## RAB1B – Uncharacterized protein in Gallus gallus

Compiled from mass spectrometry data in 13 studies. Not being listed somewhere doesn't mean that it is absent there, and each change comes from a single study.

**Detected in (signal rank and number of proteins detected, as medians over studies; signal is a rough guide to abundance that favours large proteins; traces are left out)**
- embryonic fibroblasts; #89 of 2300 (1 study)
- chondrogenic micromass culture; #290 of 5900 (1 study)
- midbrain; #300 of 5800 (1 study)
- brain; #340 of 6300 (1 study)
- bursa of Fabricius (Gallus gallus with Reticuloendotheliosis virus); #400 of 5600 (1 study)
- liver; #320 of 3300 (2 studies, 290 to 360)
- skeletal muscle; #270 of 1000 (1 study)
- breast muscle; #340 of 840 (2 studies, 270 to 410)
- blood plasma; #340 of 660 (1 study)
- DT40 cells; #1100 of 4100 (1 study)

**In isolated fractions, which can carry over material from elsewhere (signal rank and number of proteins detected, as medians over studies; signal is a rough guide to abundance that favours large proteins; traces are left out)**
- pectoralis major muscle, sarcoplasmic reticulum; #160 of 1700 (1 study)
- DT40 cells, chromatin; #1700 of 5700 (1 study)

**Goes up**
- day 15 vs day 1 of chondrogenic culture, in chondrogenic micromass cultures from chicken embryonic limb bud chondroprogenitor cells: 2.7-fold (n=3)
- day 6 vs day 1 of chondrogenic culture, in chondrogenic micromass cultures from chicken embryonic limb bud chondroprogenitor cells: 2.3-fold (n=3)

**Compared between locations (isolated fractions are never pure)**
- migrasomes (collagen) vs cell body, in Gallus gallus embryo cells: 1.3-fold higher (n=3)